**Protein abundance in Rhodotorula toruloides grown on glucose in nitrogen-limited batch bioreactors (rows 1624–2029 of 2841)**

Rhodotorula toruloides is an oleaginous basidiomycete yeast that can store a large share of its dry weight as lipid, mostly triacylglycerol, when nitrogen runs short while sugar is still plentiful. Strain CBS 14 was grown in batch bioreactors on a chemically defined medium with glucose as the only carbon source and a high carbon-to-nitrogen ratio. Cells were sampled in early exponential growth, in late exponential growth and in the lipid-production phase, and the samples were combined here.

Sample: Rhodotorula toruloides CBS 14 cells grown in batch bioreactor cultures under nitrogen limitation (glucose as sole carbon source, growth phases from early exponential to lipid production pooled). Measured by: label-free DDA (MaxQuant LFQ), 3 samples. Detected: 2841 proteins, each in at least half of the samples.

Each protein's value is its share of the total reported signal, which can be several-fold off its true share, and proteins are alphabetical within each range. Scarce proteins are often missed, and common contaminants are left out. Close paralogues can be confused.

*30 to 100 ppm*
- ADI1 Acireductone dioxygenase
- BNA5 Kynureninase
- LIA1 Deoxyhypusine hydroxylase
- LSM5 LSM complex subunit LSM5
- RHTO_00004 NEDD8-conjugating enzyme UBC12
- RHTO_00024 cystathionine beta-synthase
- RHTO_00071 Homocysteine S-methyltransferase
- RHTO_00095 Carnitine O-acetyltransferase
- RHTO_00104 Methyltransferase type 11
- RHTO_00126 Mitochondrial processing peptidase
- RHTO_00225 Glutathione peroxidase
- RHTO_00255 RNA helicase
- RHTO_00301 Translation initiation factor eIF2B subunit beta
- RHTO_00311 phosphatidylserine decarboxylase
- RHTO_00385 methylmalonate-semialdehyde dehydrogenase (CoA acylating)
- RHTO_00470 Methionine aminopeptidase 2
- RHTO_00496 Serine/threonine-protein kinase RIO2
- RHTO_00515 Glycoside hydrolase family 16 protein
- RHTO_00531 Golgi SNAP receptor complex member 1
- RHTO_00533 Glutathione S-transferase, C-terminal-like domain protein
- RHTO_00639 allantoinase
- RHTO_00652 Class II aldolase/adducin domain containing protein
- RHTO_00666 DNA-directed RNA polymerases I, II, and III subunit RPABC5
- RHTO_00690 DNA primase
- RHTO_00713 26S proteasome non-ATPase regulatory subunit 10
- RHTO_00727 Structural maintenance of chromosomes protein
- RHTO_00762 Protein MAK16
- RHTO_00777 D-4,5 unsaturated beta-glucuronyl hydrolase, glycoside hydrolase family 88 protein
- RHTO_00781 Cytochrome b5
- RHTO_00800 Periodic tryptophan protein 2
- RHTO_00838 hydroxyacylglutathione hydrolase
- RHTO_00878 DNA-directed RNA polymerase subunit beta
- RHTO_00890 WD repeat domain 75
- RHTO_00907 Protein transport protein SEC22
- RHTO_00925 peptidyl-tRNA hydrolase
- RHTO_00942 Folic acid synthesis protein
- RHTO_00983 Glutaminase GtaA
- RHTO_01064 Carnitine O-acetyltransferase, mitochondrial
- RHTO_01070 Ribonucleoside-diphosphate reductase subunit M2
- RHTO_01130 poly(A)-specific ribonuclease
- RHTO_01176 Antibiotic biosynthesis monooxygenase domain containing protein
- RHTO_01190 AP-2 complex subunit alpha
- RHTO_01193 Trafficking protein particle complex subunit BET3
- RHTO_01246 Vacuolar import and degradation protein
- RHTO_01263 PRELI/MSF1 domain protein
- RHTO_01312 Uncharacterized protein
- RHTO_01333 F-actin-capping protein subunit beta
- RHTO_01342 DUF300 family protein
- RHTO_01358 Eukaryotic translation initiation factor 1A
- RHTO_01393 Spindle pole body component
- RHTO_01432 serine C-palmitoyltransferase
- RHTO_01442 Cohesin-associated protein Pds5
- RHTO_01444 RNA-binding protein
- RHTO_01472 MFS phospholipid transporter
- RHTO_01480 Uncharacterized protein
- RHTO_01521 Cystathionine beta-synthase (Beta-thionase)
- RHTO_01584 dynamin GTPase
- RHTO_01632 DNA ligase
- RHTO_01641 Zinc finger, C2H2, LYAR-type protein
- RHTO_01644 DDT domain-containing protein
- RHTO_01657 Flavin-containing monooxygenase
- RHTO_01664 THUMP domain protein
- RHTO_01678 Uncharacterized protein
- RHTO_01729 Histidine acid phosphatase
- RHTO_01737 SEC8-like domain containing protein
- RHTO_01781 DNA helicase
- RHTO_01786 FAD dependent oxidoreductase
- RHTO_01789 RNA 3'-terminal phosphate cyclase-like protein
- RHTO_01888 phosphoribosylglycinamide formyltransferase 1
- RHTO_01914 Large ribosomal subunit protein uL14m
- RHTO_01939 RING-box protein 1
- RHTO_02015 Uncharacterized protein
- RHTO_02030 Transcription factor hoxa13, putative
- RHTO_02052 RNA splicing factor Pad-1
- RHTO_02073 Phosphomevalonate kinase
- RHTO_02110 Selenoprotein O
- RHTO_02148 Cleavage and polyadenylation specificity factor
- RHTO_02153 Syntaxin 12/13
- RHTO_02269 Dolichyl-diphosphooligosaccharide--protein glycosyltransferase subunit STT3
- RHTO_02289 Protein required for assembly of ubiquinol cytochrome-c reductase complex (Cytochrome bc1 complex)
- RHTO_02291 Cell differentiation, Rcd1-like protein
- RHTO_02296 Large ribosomal subunit protein bL28m
- RHTO_02299 Putative actin-binding protein
- RHTO_02315 Uncharacterized protein
- RHTO_02321 E2 ubiquitin-conjugating enzyme
- RHTO_02335 WD repeat protein, U3 small nucleolar RNA-associated protein 21
- RHTO_02374 Mitogen-activated protein kinase
- RHTO_02415 Nitrate reductase [NADPH]
- RHTO_02422 Subtilisin-like protease
- RHTO_02443 Midasin
- RHTO_02506 diphthine methyl ester synthase
- RHTO_02513 Nuclear protein export protein
- RHTO_02521 Cell polarity protein
- RHTO_02549 Rho guanyl-nucleotide exchange factor
- RHTO_02592 Protein disulfide oxidoreductase
- RHTO_02604 Dihydrofolate reductase
- RHTO_02613 Amidase
- RHTO_02650 Tubulin-tyrosine ligase
- RHTO_02654 5'-deoxynucleotidase
- RHTO_02736 Uncharacterized protein
- RHTO_02754 Translocation protein
- RHTO_02782 Pab1 binding protein
- RHTO_02823 Mitochondrial outer membrane transport complex Sam37/metaxin N-terminal domain-containing protein
- RHTO_02931 Actin cytoskeleton organization protein
- RHTO_03042 Eukaryotic translation initiation factor 3 30 kDa subunit
- RHTO_03054 Arylamine N-acetyltransferase
- RHTO_03084 CORD and CS domain containing protein
- RHTO_03182 Splicing factor 3B subunit 4
- RHTO_03200 Mitochondrial import inner membrane translocase subunit TIM54
- RHTO_03229 Cystinosin/ERS1p repeat protein
- RHTO_03233 Arylamine N-acetyltransferase
- RHTO_03242 PH domain containing protein
- RHTO_03295 Uncharacterized protein
- RHTO_03317 Uncharacterized protein
- RHTO_03369 Vacuolar protein sorting-associated protein 35
- RHTO_03384 Mitochondrial tricarboxylate transporter, citrate transporter
- RHTO_03502 Translocation protein SEC63
- RHTO_03533 F-box domain-containing protein
- RHTO_03537 Carboxy-cis,cis-muconate cyclase
- RHTO_03685 MFS monosaccharide transporter
- RHTO_03725 Prefoldin subunit 3
- RHTO_03767 SWI/SNF-related matrix-associated actin-dependent regulator of chromatin subfamily D
- RHTO_03785 Uncharacterized protein
- RHTO_03842 Dolichyl-diphosphooligosaccharide--protein glycosyltransferase subunit 1
- RHTO_03889 Phox-like domain-containing protein
- RHTO_03890 Acyl-coenzyme A oxidase
- RHTO_03895 Chorismate mutase
- RHTO_04045 3-hydroxy-3-methylglutaryl coenzyme A reductase
- RHTO_04062 Peptide hydrolase
- RHTO_04101 Transcription coactivator, histone acetyltransferase
- RHTO_04136 MMS19 nucleotide excision repair protein
- RHTO_04223 Class E vacuolar protein-sorting machinery protein HSE1
- RHTO_04235 Glutamine-dependent NAD(+) synthetase
- RHTO_04329 Nucleus protein
- RHTO_04350 Long-chain acyl-CoA synthetase
- RHTO_04360 Zinc finger, PHD-type protein
- RHTO_04410 U4/U6 small nuclear ribonucleoprotein PRP3
- RHTO_04466 Mmc1 C-terminal domain-containing protein
- RHTO_04516 Dimeric alpha-beta barrel domain protein
- RHTO_04548 Uncharacterized protein
- RHTO_04576 Molybdopterin biosynthesis protein MoeA
- RHTO_04596 U3 small nucleolar RNA-associated protein 4
- RHTO_04598 Uncharacterized protein
- RHTO_04605 Bifunctional lycopene cyclase/phytoene synthase
- RHTO_04624 Large ribosomal subunit protein mL59 domain-containing protein
- RHTO_04638 AAA family ATPase
- RHTO_04665 2-nitropropane dioxygenase
- RHTO_04709 Small ribosomal subunit protein bS18m
- RHTO_04715 Pseudouridine synthase
- RHTO_04729 mRNA export factor MEX67
- RHTO_04733 Uncharacterized protein
- RHTO_04746 PIN domain-containing protein
- RHTO_04860 Major Facilitator Superfamily protein
- RHTO_04893 Uncharacterized protein
- RHTO_04917 Homoserine o-acetyltransferase
- RHTO_04936 ABC transporter
- RHTO_04948 GDP-mannose transporter
- RHTO_04956 Glycoside hydrolase family 18 protein
- RHTO_04971 Medium-chain specific acyl-CoA dehydrogenase, mitochondrial
- RHTO_04974 Cold-shock DNA-binding domain containing protein
- RHTO_04976 Sorting nexin-4
- RHTO_04984 WD40 repeat containing protein
- RHTO_04999 Transcription elongation factor
- RHTO_05000 Histone-like transcription factor (CBF/NF-Y)
- RHTO_05118 Nuclear movement protein nudC
- RHTO_05150 Mitochondrial fission process protein 1
- RHTO_05151 DNA-directed RNA polymerase II subunit RPB3
- RHTO_05157 MFS sugar transporter
- RHTO_05273 Translation machinery-associated protein 22
- RHTO_05282 U3 small nucleolar RNA-associated protein 15
- RHTO_05329 Uncharacterized protein
- RHTO_05355 Signal recognition particle subunit SRP68
- RHTO_05392 Kynurenine formamidase
- RHTO_05398 KH domain protein
- RHTO_05405 Folylpolyglutamate synthase
- RHTO_05421 Beta-fructofuranosidase, glycoside hydrolase family 32 protein
- RHTO_05441 Alpha/beta hydrolase
- RHTO_05443 DNA 3'-5' helicase
- RHTO_05446 FAD dependent oxidoreductase
- RHTO_05544 GCN5-related N-acetyltransferase (GNAT)
- RHTO_05569 RNA binding protein
- RHTO_05586 Transcriptional regulator
- RHTO_05613 Glutathione S-transferase
- RHTO_05632 non-specific serine/threonine protein kinase
- RHTO_05684 DnaJ family protein
- RHTO_05713 SUMO-activating enzyme subunit 1
- RHTO_05757 Uncharacterized protein
- RHTO_05797 Acyl-CoA dehydrogenase
- RHTO_05889 Transcription initiation factor TFIID subunit 9B
- RHTO_05973 Translocation protein SEC72
- RHTO_05995 Ferrochelatase
- RHTO_05996 Cation-transporting ATPase
- RHTO_06007 DNA polymerase epsilon p12 subunit (Dna polymerase epsilon subunit 4)
- RHTO_06057 ATP synthase subunit delta, mitochondrial
- RHTO_06101 DNA helicase
- RHTO_06253 Proteophosphoglycan ppg4
- RHTO_06258 GDT1 family protein
- RHTO_06310 Adenylate cyclase
- RHTO_06318 Chromo domain-like containing protein
- RHTO_06322 Apoptosis related protein
- RHTO_06333 CCR4-NOT complex subunit CAF16
- RHTO_06352 D-lactate dehydrogenase (cytochrome)
- RHTO_06486 ER membrane protein complex subunit 2
- RHTO_06562 Threonylcarbamoyl-AMP synthase
- RHTO_06645 ADP-ribosylation factor 6
- RHTO_06680 RNA-directed DNA polymerase
- RHTO_06749 Rheb small monomeric GTPase RhbA
- RHTO_06903 Cytochrome c oxidase assembly protein COX15
- RHTO_06908 Secreted protein
- RHTO_06919 Short-chain dehydrogenase/reductase SDR family protein
- RHTO_06958 Glucosidase 2 subunit beta
- RHTO_06965 U4/U6 small nuclear ribonucleoprotein PRP31
- RHTO_06981 50S ribosomal protein l19
- RHTO_07059 Splicing factor 3B subunit 2
- RHTO_07103 Developmentally regulated GTP-binding protein 2
- RHTO_07119 Stress responsive alpha beta barrel domain protein
- RHTO_07242 GYF domain containing protein
- RHTO_07310 Membrane fraction protein
- RHTO_07369 Nucleolar protein 4
- RHTO_07507 Ribokinase
- RHTO_07622 Esterase, SGNH hydrolase-type
- RHTO_07703 Glutathione hydrolase
- RHTO_07766 Golgi to Endosome transporter
- RHTO_07778 Cleavage and polyadenylation specificity factor subunit 2
- RHTO_07835 Protein phosphatase 2c
- RHTO_07896 Acetyltransferase GNAT family
- RHTO_07991 Glucose repression mediator protein
- RHTO_08014 DNA-directed RNA polymerase subunit
- RHTO_08096 Vacuolar protein sorting-associated protein 29
- RHTO_08102 Ribosome maturation protein SDO1
- RHTO_08169 Moybdenum cofactor oxidoreductase

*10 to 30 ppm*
- AAH1 Adenine deaminase
- COQ5 2-methoxy-6-polyprenyl-1,4-benzoquinol methylase, mitochondrial
- COQ6 Ubiquinone biosynthesis monooxygenase COQ6, mitochondrial
- RHTO_00003 Nucleolar protein Nop52 variant
- RHTO_00114 Fatty acid desaturase 2 (Delta-6 desaturase)
- RHTO_00144 Translation initiation factor eIF2B subunit delta
- RHTO_00166 Cation-dependent mannose-6-phosphate receptor
- RHTO_00210 Ubiquilin
- RHTO_00214 NTF2-related export protein 2
- RHTO_00217 Pyridoxamine 5'-phosphate oxidase-like protein
- RHTO_00306 Cell wall integrity signaling protein
- RHTO_00413 NEDD8-activating enzyme E1 catalytic subunit
- RHTO_00454 Pre-mRNA splicing factor CWC2
- RHTO_00456 chitin synthase
- RHTO_00486 Spindle pole body-associated protein sad1
- RHTO_00523 Sodium/calcium exchanger membrane protein
- RHTO_00585 Carboxymuconolactone decarboxylase-like domain-containing protein
- RHTO_00642 UDP-glucose:glycoprotein glucosyltransferase
- RHTO_00721 Dolichyl-diphosphooligosaccharide-protein glycotransferase
- RHTO_00751 Sorting nexin MVP1
- RHTO_00805 Alpha/beta hydrolase fold-3 domain containing protein
- RHTO_00830 Coronin 7
- RHTO_00831 Mitochondrial DNA polymerase catalytic subunit
- RHTO_00861 Nucleoporin Nup44
- RHTO_00864 ATP-binding cassette transporter
- RHTO_00874 Heparinase II/III family protein
- RHTO_00956 U3 small nucleolar RNA-associated protein 25
- RHTO_01089 Nucleoside-diphosphate-sugar epimerase
- RHTO_01115 Breast carcinoma amplified sequence 2
- RHTO_01119 DNA replication licensing factor MCM6
- RHTO_01154 Prenylcysteine oxidase
- RHTO_01181 peptidylprolyl isomerase
- RHTO_01195 mRNA binding post-transcriptional regulator (Csx1)
- RHTO_01341 Carnitine O-acetyltransferase
- RHTO_01473 DNA replication licensing factor MCM2
- RHTO_01487 Ribosomal RNA-processing protein 42
- RHTO_01530 AP complex subunit sigma
- RHTO_01568 Glycoside hydrolase family 16 protein
- RHTO_01574 C2H2 finger and ankyrin domain protein
- RHTO_01684 Ribosomal RNA-processing protein 44
- RHTO_01778 5-coumarate-CoA ligase
- RHTO_01809 Striatin-related protein
- RHTO_01827 NADH:ubiquinone oxidoreductase intermediate-associated protein 30
- RHTO_01847 Tubulin gamma chain
- RHTO_01996 Uridine kinase
- RHTO_02029 Galactose-proton symport
- RHTO_02034 Translation Initiation factor eIF-4e-like domain protein
- RHTO_02162 Bystin
- RHTO_02183 Translation initiation factor IF3
- RHTO_02194 DASH complex, subunit Spc34
- RHTO_02219 Signal recognition particle binding protein
- RHTO_02266 amidase
- RHTO_02322 TPR domain containing protein
- RHTO_02334 Autophagy-related protein 18
- RHTO_02447 V-type H+-transporting ATPase subunit D
- RHTO_02504 (2E,6E)-farnesyl diphosphate synthase
- RHTO_02561 Uncharacterized protein
- RHTO_02589 Uncharacterized protein
- RHTO_02605 L-lactate dehydrogenase (cytochrome)
- RHTO_02661 gluconokinase
- RHTO_02741 CDP-diacylglycerol--inositol 3-phosphatidyltransferase
- RHTO_02790 DUF250 domain contaning protein
- RHTO_02832 Uncharacterized protein
- RHTO_02833 BTB domain-containing protein
- RHTO_02885 ATP-dependent helicase NAM7
- RHTO_02887 Dimethylaniline monooxygenase (N-oxide forming)
- RHTO_02910 Cytochrome c oxidase assembly factor 3
- RHTO_02930 Proteophosphoglycan 5
- RHTO_03024 TBP-associated factor 6
- RHTO_03050 Phospholipid-transporting ATPase
- RHTO_03103 Proteophosphoglycan ppg4
- RHTO_03139 Probable methionine--tRNA ligase, mitochondrial
- RHTO_03187 Zinc finger protein 622
- RHTO_03258 Presequence translocated-associated motor subunit PAM17
- RHTO_03348 3-oxoacyl-[acyl-carrier-protein] reductase
- RHTO_03480 Chromatin structure-remodeling complex subunit RSC9
- RHTO_03482 AdoMet-dependent rRNA methyltransferase spb1
- RHTO_03492 E3 SUMO-protein ligase nse2
- RHTO_03494 Uncharacterized protein
- RHTO_03585 Glycosyltransferase family 8 protein
- RHTO_03620 Phospholipid-transporting ATPase
- RHTO_03632 non-specific serine/threonine protein kinase
- RHTO_03752 Protein of squalene/phytoene synthase family
- RHTO_03762 Ubiquitin-conjugating enzyme E2 H
- RHTO_03768 non-specific serine/threonine protein kinase
- RHTO_03810 Hydroxymethylpyrimidine/phosphomethylpyrimidine kinase
- RHTO_03920 Maltose O-acetyltransferase
- RHTO_04004 SH3 domain protein
- RHTO_04011 DnaJ family protein
- RHTO_04121 Elongin-C
- RHTO_04125 COPII-coated vesicle protein SurF4/Erv29
- RHTO_04204 HECT-type E3 ubiquitin transferase
- RHTO_04244 Ubiquitin-conjugating enzyme E2 variant
- RHTO_04275 2-nitropropane dioxygenase
- RHTO_04282 50S ribosomal protein
- RHTO_04341 tRNA-dihydrouridine(47) synthase [NAD(P)(+)]
- RHTO_04370 Protein YIP
- RHTO_04525 Chaperone regulator
- RHTO_04647 Uncharacterized protein
- RHTO_04671 Dipeptidase
- RHTO_04686 Protein of anamorsin family
- RHTO_04759 C2 domain protein
- RHTO_04802 RNA helicase
- RHTO_04824 EKC/KEOPS complex, subunit Pcc1
- RHTO_04841 Actin ii (Centractin-like protein)
- RHTO_04867 Aspartic-type endopeptidase
- RHTO_04973 Sec1 family protein
- RHTO_05057 U3 small nucleolar RNA-associated protein MPP10
- RHTO_05071 DNA topoisomerase 2-associated protein PAT1
- RHTO_05182 RNA polymerase-associated protein LEO1
- RHTO_05212 Abhydrolase domain-containing protein 12
- RHTO_05241 Uncharacterized protein
- RHTO_05263 Protein phosphatase 2C family protein
- RHTO_05327 COBW domain containing protein 2
- RHTO_05348 Pre-rRNA-processing protein PNO1
- RHTO_05371 Smr domain-containing protein
- RHTO_05410 Nuclear protein SNF4
- RHTO_05431 Nitrilase/cyanide hydratase and apolipoprotein N-acyltransferase domain containing protein
- RHTO_05472 L-ornithine N(5)-monooxygenase [NAD(P)H]
- RHTO_05477 Nuclear pore complex protein Nup214
- RHTO_05518 Succinate dehydrogenase assembly factor 3
- RHTO_05537 Protein transporter
- RHTO_05560 Protein RER1
- RHTO_05674 Cell wall beta-glucan synthesis family protein
- RHTO_05690 Transcription elongation regulator 1
- RHTO_05699 Iron complex transport system ATP-binding protein
- RHTO_05716 DNA-directed RNA polymerase II subunit RPB7
- RHTO_05760 branched-chain-amino-acid transaminase
- RHTO_05837 Histone H2A
- RHTO_05886 DNA-directed RNA polymerases I, II, and III subunit RPABC2
- RHTO_05944 Prephenate dehydrogenase (NADP+)
- RHTO_06026 Prefoldin subunit 4
- RHTO_06236 Ribosome biogenesis protein NSA2 homolog
- RHTO_06361 Alpha/beta fold family hydrolase
- RHTO_06403 Regulator of volume decrease after cellular swelling-domain containing protein
- RHTO_06489 Phosphopantetheine adenylyltransferase / dephospho-CoA kinase
- RHTO_06504 Beta-lactamase-like protein
- RHTO_06559 Caffeine-induced death protein 2 family protein
- RHTO_06611 COP9 signalosome complex subunit 2
- RHTO_06665 Cleavage and polyadenylation specificity factor subunit 1
- RHTO_06725 Flavin-binding monooxygenase
- RHTO_06877 rRNA processing protein
- RHTO_06924 Histidinol-phosphatase
- RHTO_06986 Ribosomal rna-processing protein 14, RRP14
- RHTO_06989 Peptide hydrolase
- RHTO_07004 AP complex subunit beta
- RHTO_07023 Exopolyphosphatase
- RHTO_07051 MHYT domain signaling protein
- RHTO_07108 DUF866 family protein
- RHTO_07148 Uncharacterized protein
- RHTO_07157 Ribosome biogenesis protein RLP24
- RHTO_07180 NADPH dehydrogenase
- RHTO_07197 20S-pre-rRNA D-site endonuclease NOB1
- RHTO_07360 WD repeat protein 61
- RHTO_07488 Protein serine/threonine kinase
- RHTO_07515 Proteasome Inhibitor PI31
- RHTO_07555 Tubulin-specific chaperone D
- RHTO_07559 Uncharacterized protein
- RHTO_07560 peptidylprolyl isomerase
- RHTO_07590 Mitochondrial NAD+ transporter
- RHTO_07610 Uncharacterized protein
- RHTO_07745 Involucrin repeat protein
- RHTO_07775 Very long-chain fatty acid transport protein
- RHTO_07807 ATPase, AAA-type domain containing protein
- RHTO_07885 non-specific serine/threonine protein kinase
- RHTO_07889 Zinc-type alcohol dehydrogenase
- RHTO_07895 Uridine/cytidine kinase
- RHTO_07936 Uncharacterized protein
- RHTO_07938 ATP-dependent helicase STH1/SNF2
- RHTO_07985 Haloacid dehalogenase-like hydrolase domain containing protein
- RHTO_08048 glucan 1,3-beta-glucosidase
- RHTO_08062 dihydroxy-acid dehydratase
- RHTO_08088 Ubiquitin carboxyl-terminal hydrolase
- RHTO_08090 Xaa-pro aminopeptidase
- TRM8 tRNA (guanine-N(7)-)-methyltransferase